Plasma membrane-enriched proteome of the human neuroblastoma xenograft NB-Fly-623 grown in mice [1-200 of 4413]

NB-Fly-623 is a human neuroblastoma model propagated as a xenograft in immunodeficient mice. Tumour tissue was processed to enrich plasma membrane by sucrose-gradient ultracentrifugation and then analysed by label-free mass spectrometry to catalogue surface proteins with potential as immunotherapy targets.

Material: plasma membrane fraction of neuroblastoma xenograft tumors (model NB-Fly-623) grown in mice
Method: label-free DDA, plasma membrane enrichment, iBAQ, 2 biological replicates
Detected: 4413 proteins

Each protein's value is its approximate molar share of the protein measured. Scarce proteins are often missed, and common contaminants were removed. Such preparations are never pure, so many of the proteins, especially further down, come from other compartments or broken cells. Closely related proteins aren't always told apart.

TUBA1B, Tubulin alpha-1B chain [P68363] [35000 ppm, usual location: cytoplasm and cytoskeleton]
H4C1, Histone H4 [P62805] [27000 ppm, usual location: nucleus and chromosome]
ACTG1, Actin, cytoplasmic 2 [P63261] [24000 ppm, usual location: cytoplasm and cytoskeleton]
TUBB4B, Tubulin beta-4B chain [P68371] [14000 ppm, usual location: cytoplasm and cytoskeleton]
BASP1, Brain acid soluble protein 1 [P80723] [13000 ppm, usual location: cell membrane and cell projection]
HSP90AA1, Heat shock protein HSP 90-alpha [P07900] [13000 ppm, usual location: nucleus and cytoplasm]
CFL1, Cofilin-1 [P23528] [12000 ppm, usual location: nucleus and cytoplasm]
GNG4, Guanine nucleotide-binding protein G(I)/G(S)/G(O) subunit gamma-4 [P50150] [10000 ppm, usual location: cell membrane]
GAP43, Neuromodulin [P17677] [10000 ppm, usual location: cell membrane and cell projection]
GNAO1, Guanine nucleotide-binding protein G(o) subunit alpha [P09471] [10000 ppm, usual location: cell membrane and membrane]
GNB1, Guanine nucleotide-binding protein G(I)/G(S)/G(T) subunit beta-1 [P62873] [8300 ppm]
UCHL1, Ubiquitin carboxyl-terminal hydrolase isozyme L1 [P09936] [7500 ppm, usual location: cytoplasm and endoplasmic reticulum]
H2BC21/H2BC3/H2BC17/…, Histone H2B type 2-E [Q16778] [7300 ppm, usual location: nucleus and chromosome]
TUBB2B, Tubulin beta-2B chain [Q9BVA1] [7100 ppm, usual location: cytoplasm and cytoskeleton]
YWHAZ, 14-3-3 protein zeta/delta [P63104] [7100 ppm, usual location: cytoplasm and melanosome]
GNB2, Guanine nucleotide-binding protein G(I)/G(S)/G(T) subunit beta-2 [P62879] [6600 ppm, usual location: cytoplasm and perinuclear region]
H3C15, Histone H3.2 [Q71DI3] [6500 ppm, usual location: nucleus and chromosome]
HSPA5, Endoplasmic reticulum chaperone BiP [P11021] [6300 ppm, usual location: endoplasmic reticulum and melanosome]
PTMA, Prothymosin alpha [P06454] [6100 ppm, usual location: nucleus]
GNG3, Guanine nucleotide-binding protein G(I)/G(S)/G(O) subunit gamma-3 [P63215] [6100 ppm, usual location: cell membrane]
EEF1A1/EEF1A1P5, Elongation factor 1-alpha 1 [P68104] [6100 ppm, usual location: cytoplasm and nucleus]
YWHAE, 14-3-3 protein epsilon [P62258] [6000 ppm, usual location: nucleus and cytoplasm]
FLOT2, Flotillin-2 [Q14254] [6000 ppm, usual location: cell membrane and membrane]
CALM3/CALM2/CALM1, Calmodulin-3 [P0DP25] [5900 ppm, usual location: cytoplasm and cytoskeleton]
NME1, Nucleoside diphosphate kinase A [P15531] [5800 ppm, usual location: cytoplasm and nucleus]
DBH, Dopamine beta-hydroxylase [P09172] [5600 ppm, usual location: cytoplasmic vesicle and secretory vesicle lumen]
RAB2A, Ras-related protein Rab-2A [P61019] [5400 ppm, usual location: endoplasmic reticulum and melanosome]
THY1, Thy-1 membrane glycoprotein [P04216] [5200 ppm, usual location: cell membrane]
NCAM1, Neural cell adhesion molecule 1 [P13591] [5200 ppm, usual location: cell membrane and secreted]
RPS27A, Ubiquitin-ribosomal protein eS31 fusion protein [P62979] [5100 ppm, usual location: cytoplasm and nucleus]
PPIA, Peptidyl-prolyl cis-trans isomerase A [P62937] [5000 ppm, usual location: cytoplasm and secreted]
RAB7A, Ras-related protein Rab-7a [P51149] [4900 ppm, usual location: cytoplasmic vesicle and phagosome membrane]
CD9, CD9 antigen [P21926] [4700 ppm, usual location: cell membrane and membrane]
HSP90AB1, Heat shock protein HSP 90-beta [P08238] [4500 ppm, usual location: cytoplasm and melanosome]
HSPA8, Heat shock cognate 71 kDa protein [P11142] [4400 ppm, usual location: cytoplasm and melanosome]
SCAMP3, Secretory carrier-associated membrane protein 3 [O14828] [4300 ppm, usual location: membrane]
PRKCSH, Glucosidase 2 subunit beta [P14314] [4300 ppm, usual location: endoplasmic reticulum]
HSP90B1, Endoplasmin [P14625] [4300 ppm, usual location: endoplasmic reticulum and sarcoplasmic reticulum lumen]
FLOT1, Flotillin-1 [O75955] [4100 ppm, usual location: cell membrane and endosome]
DPYSL2, Dihydropyrimidinase-related protein 2 [Q16555] [4000 ppm, usual location: cytoplasm and cytosol]
SLC31A1, High affinity copper uptake protein 1 [O15431] [3900 ppm, usual location: cell membrane and early endosome membrane]
GNG2, Guanine nucleotide-binding protein G(I)/G(S)/G(O) subunit gamma-2 [P59768] [3800 ppm, usual location: cell membrane]
CHGB, Secretogranin-1 [P05060] [3800 ppm, usual location: secreted]
PRDX2, Peroxiredoxin-2 [P32119] [3700 ppm, usual location: cytoplasm]
PFN1, Profilin-1 [P07737] [3700 ppm, usual location: cytoplasm and cytoskeleton]
ATP1A3, Sodium/potassium-transporting ATPase subunit alpha-3 [P13637] [3700 ppm, usual location: cell membrane]
CALR, Calreticulin [P27797] [3500 ppm, usual location: endoplasmic reticulum and cytoplasm]
CYB561, Transmembrane ascorbate-dependent reductase CYB561 [P49447] [3500 ppm, usual location: cytoplasmic vesicle and secretory vesicle]
SUMO2/SUMO4, Small ubiquitin-related modifier 2 [P61956] [3400 ppm, usual location: nucleus and pml body]
STMN2, Stathmin-2 [Q93045] [3300 ppm, usual location: cytoplasm and perinuclear region]
RAB5C, Ras-related protein Rab-5C [P51148] [3300 ppm, usual location: cell membrane and early endosome membrane]
LDHA, L-lactate dehydrogenase A chain [P00338] [3300 ppm, usual location: cytoplasm]
SNAP25, Synaptosomal-associated protein 25 [P60880] [3200 ppm, usual location: cytoplasm and perinuclear region]
H1-2, Histone H1.2 [P16403] [3100 ppm, usual location: nucleus and chromosome]
MARCKS, Myristoylated alanine-rich C-kinase substrate [P29966] [3100 ppm, usual location: cell membrane and cytoplasm]
NDRG1, Protein NDRG1 [Q92597] [3000 ppm, usual location: cytoplasm and cytosol]
ARHGDIA, Rho GDP-dissociation inhibitor 1 [P52565] [3000 ppm, usual location: cytoplasm]
TUBB, Tubulin beta chain [P07437] [2900 ppm, usual location: cytoplasm and cytoskeleton]
STMN1, Stathmin [P16949] [2800 ppm, usual location: cytoplasm and cytoskeleton]
RAN, GTP-binding nuclear protein Ran [P62826] [2700 ppm, usual location: nucleus and cytoplasm]
RAB14, Ras-related protein Rab-14 [P61106] [2700 ppm, usual location: recycling endosome and early endosome membrane]
CANX, Calnexin [P27824] [2700 ppm, usual location: endoplasmic reticulum and mitochondrion]
CYB5B, Cytochrome b5 type B [O43169] [2700 ppm, usual location: mitochondrion]
GAPDH, Glyceraldehyde-3-phosphate dehydrogenase [P04406] [2600 ppm, usual location: cytoplasm and cytosol]
GNAI3, Guanine nucleotide-binding protein G(i) subunit alpha-3 [P08754] [2600 ppm, usual location: cytoplasm and cell membrane]
YWHAQ, 14-3-3 protein theta [P27348] [2600 ppm, usual location: cytoplasm]
ALDOA, Fructose-bisphosphate aldolase A [P04075] [2600 ppm, usual location: cytoplasm and myofibril]
GNAQ, Guanine nucleotide-binding protein G(q) subunit alpha [P50148] [2500 ppm, usual location: cell membrane and Golgi]
TUBA1C, Tubulin alpha-1C chain [Q9BQE3] [2500 ppm, usual location: cytoplasm and cytoskeleton]
CD59, CD59 glycoprotein [P13987] [2400 ppm, usual location: cell membrane and secreted]
TMSB4X, Thymosin beta-4 [P62328] [2400 ppm, usual location: cytoplasm and cytoskeleton]
H2BC14/H2BC15/H2BC9/…, Histone H2B type 1-M [Q99879] [2300 ppm, usual location: nucleus and chromosome]
VAMP3, Vesicle-associated membrane protein 3 [Q15836] [2300 ppm, usual location: early endosome membrane and recycling endosome membrane]
GAL, Galanin peptides [P22466] [2200 ppm, usual location: secreted]
LDHB, L-lactate dehydrogenase B chain [P07195] [2200 ppm, usual location: cytoplasm and mitochondrion]
PRDX1, Peroxiredoxin-1 [Q06830] [2100 ppm, usual location: cytoplasm and melanosome]
PPIB, Peptidyl-prolyl cis-trans isomerase B [P23284] [2100 ppm, usual location: virion and endoplasmic reticulum]
GNA13, Guanine nucleotide-binding protein subunit alpha-13 [Q14344] [2100 ppm, usual location: cell membrane and melanosome]
RPLP2, Large ribosomal subunit protein P2 [P05387] [2100 ppm]
LAMTOR5, Ragulator complex protein LAMTOR5 [O43504] [2000 ppm, usual location: lysosome and cytoplasm]
RAB11B, Ras-related protein Rab-11B [Q15907] [2000 ppm, usual location: recycling endosome membrane and cytoplasmic vesicle]
GANAB, Neutral alpha-glucosidase AB [Q14697] [2000 ppm, usual location: endoplasmic reticulum and Golgi]
TAGLN2, Transgelin-2 [P37802] [2000 ppm]
ENO1, Alpha-enolase [P06733] [2000 ppm, usual location: cytoplasm and cell membrane]
PDIA3, Protein disulfide-isomerase A3 [P30101] [1900 ppm, usual location: endoplasmic reticulum and melanosome]
H1-5, Histone H1.5 [P16401] [1900 ppm, usual location: nucleus and chromosome]
VDAC1, Non-selective voltage-gated ion channel VDAC1 [P21796] [1900 ppm, usual location: mitochondrion and cell membrane]
RAB6A, Ras-related protein Rab-6A [P20340] [1900 ppm, usual location: Golgi and cytoplasmic vesicle]
L1CAM, Neural cell adhesion molecule L1 [P32004] [1900 ppm, usual location: cell membrane and cell projection]
HSD17B12, Very-long-chain 3-oxoacyl-CoA reductase [Q53GQ0] [1900 ppm, usual location: endoplasmic reticulum]
ATP1A1, Sodium/potassium-transporting ATPase subunit alpha-1 [P05023] [1900 ppm, usual location: cell membrane and basolateral cell membrane]
RPN1, Dolichyl-diphosphooligosaccharide--protein glycosyltransferase subunit 1 [P04843] [1900 ppm, usual location: endoplasmic reticulum and melanosome]
P4HB, Protein disulfide-isomerase [P07237] [1900 ppm, usual location: endoplasmic reticulum and melanosome]
RAB35, Ras-related protein Rab-35 [Q15286] [1800 ppm, usual location: cell membrane and membrane]
HMGB2, High mobility group protein B2 [P26583] [1800 ppm, usual location: nucleus and chromosome]
PDIA6, Protein disulfide-isomerase A6 [Q15084] [1800 ppm, usual location: endoplasmic reticulum and cell membrane]
LRRC59, Leucine-rich repeat-containing protein 59 [Q96AG4] [1800 ppm, usual location: microsome membrane and endoplasmic reticulum]
PGAM1, Phosphoglycerate mutase 1 [P18669] [1800 ppm]
PGK1, Phosphoglycerate kinase 1 [P00558] [1800 ppm, usual location: cytoplasm and cytosol]
DPYSL3, Dihydropyrimidinase-related protein 3 [Q14195] [1800 ppm, usual location: cytoplasm and cell projection]
HMGB1/HMGB1P1, High mobility group protein B1 [P09429] [1800 ppm, usual location: nucleus and chromosome]
CNTN1, Contactin-1 [Q12860] [1800 ppm, usual location: cell membrane]
UBE2N/UBE2NL, Ubiquitin-conjugating enzyme E2 N [P61088] [1800 ppm, usual location: nucleus and cytoplasm]
H2AX/H2AC1, Histone H2AX [P16104] [1800 ppm, usual location: nucleus and chromosome]
MARCKSL1, MARCKS-related protein [P49006] [1700 ppm, usual location: cytoplasm and cytoskeleton]
HSPA1B/HSPA1A, Heat shock 70 kDa protein 1B [P0DMV9] [1700 ppm, usual location: cytoplasm and cytoskeleton]
TPM4, Tropomyosin alpha-4 chain [P67936] [1700 ppm, usual location: cytoplasm and cytoskeleton]
TUBB8, Tubulin beta-8 chain [Q3ZCM7] [1700 ppm, usual location: cytoplasm and cytoskeleton]
CD81, CD81 antigen [P60033] [1700 ppm, usual location: cell membrane and basolateral cell membrane]
CLTC, Clathrin heavy chain 1 [Q00610] [1700 ppm, usual location: cytoplasmic vesicle membrane and membrane]
RALA, Ras-related protein Ral-A [P11233] [1700 ppm, usual location: cell membrane and cleavage furrow]
ATP5F1B, ATP synthase F(1) complex subunit beta, mitochondrial [P06576] [1700 ppm, usual location: mitochondrion]
RAB1A, Ras-related protein Rab-1A [P62820] [1700 ppm, usual location: Golgi and endoplasmic reticulum]
RHOA, Transforming protein RhoA [P61586] [1700 ppm, usual location: cell membrane and cytoplasm]
GNB4, Guanine nucleotide-binding protein subunit beta-4 [Q9HAV0] [1700 ppm]
RAC1, Ras-related C3 botulinum toxin substrate 1 [P63000] [1700 ppm, usual location: cell membrane and melanosome]
MAOA, Amine oxidase [flavin-containing] A [P21397] [1600 ppm, usual location: mitochondrion]
FABP5, Fatty acid-binding protein 5 [Q01469] [1600 ppm, usual location: cytoplasm and nucleus]
YWHAB, 14-3-3 protein beta/alpha [P31946] [1600 ppm, usual location: cytoplasm and melanosome]
RPL12, Large ribosomal subunit protein uL11 [P30050] [1600 ppm, usual location: cytoplasm]
TUBB3, Tubulin beta-3 chain [Q13509] [1600 ppm, usual location: cytoplasm and cytoskeleton]
TXN, Thioredoxin [P10599] [1600 ppm, usual location: nucleus and cytoplasm]
STXBP1, Syntaxin-binding protein 1 [P61764] [1600 ppm, usual location: cytoplasm and cytosol]
EIF4A1, Eukaryotic initiation factor 4A-I [P60842] [1600 ppm, usual location: cytoplasm and perinuclear region]
PKM, Pyruvate kinase PKM [P14618] [1600 ppm, usual location: cytoplasm and nucleus]
CYB5R3, NADH-cytochrome b5 reductase 3 [P00387] [1600 ppm, usual location: endoplasmic reticulum and mitochondrion]
ARF1, ADP-ribosylation factor 1 [P84077] [1500 ppm, usual location: Golgi and synapse]
LAMTOR1, Ragulator complex protein LAMTOR1 [Q6IAA8] [1500 ppm, usual location: lysosome and late endosome membrane]
HSPB1, Heat shock protein beta-1 [P04792] [1500 ppm, usual location: cytoplasm and nucleus]
RPN2, Dolichyl-diphosphooligosaccharide--protein glycosyltransferase subunit 2 [P04844] [1500 ppm, usual location: endoplasmic reticulum]
TMSB10, Thymosin beta-10 [P63313] [1500 ppm, usual location: cytoplasm and cytoskeleton]
ATP5F1A, ATP synthase F(1) complex subunit alpha, mitochondrial [P25705] [1500 ppm, usual location: mitochondrion and cell membrane]
VAPA, Vesicle-associated membrane protein-associated protein A [Q9P0L0] [1500 ppm, usual location: endoplasmic reticulum and cell membrane]
YWHAG, 14-3-3 protein gamma [P61981] [1400 ppm, usual location: cytoplasm and cytosol]
PEBP1, Phosphatidylethanolamine-binding protein 1 [P30086] [1400 ppm, usual location: cytoplasm]
GNG12, Guanine nucleotide-binding protein G(I)/G(S)/G(O) subunit gamma-12 [Q9UBI6] [1400 ppm, usual location: cell membrane]
SET, Protein SET [Q01105] [1400 ppm, usual location: cytoplasm and cytosol]
LGALS1, Galectin-1 [P09382] [1400 ppm, usual location: secreted and extracellular space]
GSTP1, Glutathione S-transferase P [P09211] [1400 ppm, usual location: cytoplasm and mitochondrion]
ARF4, ADP-ribosylation factor 4 [P18085] [1400 ppm, usual location: Golgi and membrane]
DNAJC5, DnaJ homolog subfamily C member 5 [Q9H3Z4] [1400 ppm, usual location: cytoplasm and cytosol]
RPL18, Large ribosomal subunit protein eL18 [Q07020] [1400 ppm, usual location: cytoplasm and cytosol]
TM9SF2, Transmembrane 9 superfamily member 2 [Q99805] [1400 ppm, usual location: endosome membrane and Golgi]
CCT2, T-complex protein 1 subunit beta [P78371] [1400 ppm, usual location: cytoplasm]
CALU, Calumenin [O43852] [1400 ppm, usual location: endoplasmic reticulum and Golgi]
ATP1B3, Sodium/potassium-transporting ATPase subunit beta-3 [P54709] [1400 ppm, usual location: apical cell membrane and basolateral cell membrane]
RPLP0/RPLP0P6, Large ribosomal subunit protein uL10 [P05388] [1300 ppm, usual location: nucleus and cytoplasm]
ATP6V1B2, V-type proton ATPase subunit B, brain isoform [P21281] [1300 ppm, usual location: apical cell membrane and melanosome]
FXYD6, FXYD domain-containing ion transport regulator 6 [Q9H0Q3] [1300 ppm, usual location: cell membrane]
SOD1, Superoxide dismutase [Cu-Zn] [P00441] [1300 ppm, usual location: cytoplasm and nucleus]
BSG, Basigin [P35613] [1300 ppm, usual location: melanosome and cell membrane]
EEF2, Elongation factor 2 [P13639] [1300 ppm, usual location: cytoplasm and nucleus]
CKB, Creatine kinase B-type [P12277] [1300 ppm, usual location: cytoplasm and cytosol]
RPL10A, Large ribosomal subunit protein uL1 [P62906] [1300 ppm, usual location: cytoplasm]
GNA11, Guanine nucleotide-binding protein subunit alpha-11 [P29992] [1300 ppm, usual location: cell membrane and cytoplasm]
ATP1B1, Sodium/potassium-transporting ATPase subunit beta-1 [P05026] [1300 ppm, usual location: cell membrane and apical cell membrane]
CD47, Leukocyte surface antigen CD47 [Q08722] [1300 ppm, usual location: cell membrane]
TMEM205, Transmembrane protein 205 [Q6UW68] [1200 ppm, usual location: membrane]
FSCN1, Fascin [Q16658] [1200 ppm, usual location: cytoplasm and cytosol]
H2AC20/H2AC18, Histone H2A type 2-C [Q16777] [1200 ppm, usual location: nucleus and chromosome]
CCT3, T-complex protein 1 subunit gamma [P49368] [1200 ppm, usual location: cytoplasm]
VAMP2, Vesicle-associated membrane protein 2 [P63027] [1200 ppm, usual location: cytoplasmic vesicle and secretory vesicle]
CHGA, Chromogranin-A [P10645] [1200 ppm, usual location: secreted and cytoplasmic vesicle]
EEF1B2, Elongation factor 1-beta [P24534] [1200 ppm]
RPL4, Large ribosomal subunit protein uL4 [P36578] [1200 ppm, usual location: cytoplasm]
SPCS1, Signal peptidase complex subunit 1 [Q9Y6A9] [1200 ppm, usual location: endoplasmic reticulum]
ATP2A2, Sarcoplasmic/endoplasmic reticulum calcium ATPase 2 [P16615] [1200 ppm, usual location: endoplasmic reticulum and sarcoplasmic reticulum membrane]
HINT1, Adenosine 5'-monophosphoramidase HINT1 [P49773] [1100 ppm, usual location: cytoplasm and nucleus]
RHOB, Rho-related GTP-binding protein RhoB [P62745] [1100 ppm, usual location: late endosome membrane and cell membrane]
SCARB2, Lysosome membrane protein 2 [Q14108] [1100 ppm, usual location: lysosome]
VDAC2, Non-selective voltage-gated ion channel VDAC2 [P45880] [1100 ppm, usual location: mitochondrion and membrane]
ARL8B, ADP-ribosylation factor-like protein 8B [Q9NVJ2] [1100 ppm, usual location: late endosome membrane and lysosome]
GNG10, Guanine nucleotide-binding protein G(I)/G(S)/G(O) subunit gamma-10 [P50151] [1100 ppm, usual location: cell membrane]
CCT8, T-complex protein 1 subunit theta [P50990] [1100 ppm, usual location: cytoplasm and cytoskeleton]
ANXA6, Annexin A6 [P08133] [1100 ppm, usual location: cytoplasm and melanosome]
RAB10, Ras-related protein Rab-10 [P61026] [1100 ppm, usual location: cytoplasmic vesicle membrane and Golgi]
RPL30, Large ribosomal subunit protein eL30 [P62888] [1100 ppm, usual location: cytoplasm]
RPL36, Large ribosomal subunit protein eL36 [Q9Y3U8] [1100 ppm, usual location: cytoplasm and cytosol]
MGST3, Glutathione S-transferase 3, mitochondrial [O14880] [1100 ppm, usual location: mitochondrion]
VAT1, Synaptic vesicle membrane protein VAT-1 homolog [Q99536] [1100 ppm, usual location: cytoplasm and mitochondrion]
RPL14, Large ribosomal subunit protein eL14 [P50914] [1100 ppm, usual location: cytoplasm]
SLC3A2, Amino acid transporter heavy chain SLC3A2 [P08195] [1100 ppm, usual location: apical cell membrane and cell membrane]
RALB, Ras-related protein Ral-B [P11234] [1100 ppm, usual location: cell membrane and midbody]
DBN1, Drebrin [Q16643] [1100 ppm, usual location: cytoplasm and cell projection]
PALM, Paralemmin-1 [O75781] [1000 ppm, usual location: cell membrane and cell projection]
RPL7A, Large ribosomal subunit protein eL8 [P62424] [1000 ppm, usual location: cytoplasm]
RPL27, Large ribosomal subunit protein eL27 [P61353] [1000 ppm, usual location: cytoplasm and cytosol]
TCP1, T-complex protein 1 subunit alpha [P17987] [1000 ppm, usual location: cytoplasm and cytosol]
RAP1B/RAP1BL, Ras-related protein Rap-1b [P61224] [1000 ppm, usual location: cell membrane and cytoplasm]
RHOG, Rho-related GTP-binding protein RhoG [P84095] [1000 ppm, usual location: cell membrane]
STX1A, Syntaxin-1A [Q16623] [1000 ppm, usual location: cytoplasmic vesicle and secretory vesicle]
SCAMP1, Secretory carrier-associated membrane protein 1 [O15126] [1000 ppm, usual location: Golgi and recycling endosome membrane]
PDIA4, Protein disulfide-isomerase A4 [P13667] [1000 ppm, usual location: endoplasmic reticulum and melanosome]
RFTN1, Raftlin [Q14699] [1000 ppm, usual location: cell membrane and cytoplasm]
ATP6V0A1, V-type proton ATPase 116 kDa subunit a 1 [Q93050] [990 ppm, usual location: cytoplasmic vesicle and clathrin-coated vesicle membrane]
CRMP1, Dihydropyrimidinase-related protein 1 [Q14194] [990 ppm, usual location: cytoplasm and cytoskeleton]
CPNE3, Copine-3 [O75131] [980 ppm, usual location: nucleus and cytoplasm]
ATP6V1E1, V-type proton ATPase subunit E 1 [P36543] [980 ppm, usual location: apical cell membrane and cytoplasmic vesicle]
LMAN1, Protein ERGIC-53 [P49257] [980 ppm, usual location: endoplasmic reticulum and Golgi]
SDCBP, Syntenin-1 [O00560] [980 ppm, usual location: cell junction and focal adhesion]

Neuronal markers dominate beyond the cytoskeleton: neuromodulin, BASP1, UCHL1, stathmin-2, NCAM1 and Thy-1, together with the adrenergic and secretory-granule proteins dopamine beta-hydroxylase and secretogranin-1. The tumour includes mouse stroma and blood, which a human-only database search cannot fully separate.